## TG 20:5_32:2

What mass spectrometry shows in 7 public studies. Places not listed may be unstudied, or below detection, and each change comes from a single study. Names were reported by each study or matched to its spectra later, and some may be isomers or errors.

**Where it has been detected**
blood plasma (Homo sapiens) — 3 studies
liver (Mus musculus) — 2 studies
liver tumor (Mus musculus) — 1 study
white adipose tissue (Myotis lucifugus) — 1 study

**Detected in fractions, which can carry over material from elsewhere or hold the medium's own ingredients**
SH-SY5Y cells, endolysosomes (Homo sapiens) — 1 study

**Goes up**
liver of adult male C57BL/6N mice | high fat diet vs control diet, both PBS injected | 3.6-fold (n=4)

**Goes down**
liver of adult male mice | chronic 10% CCl4 vs olive oil control | 2.1-fold (n=6)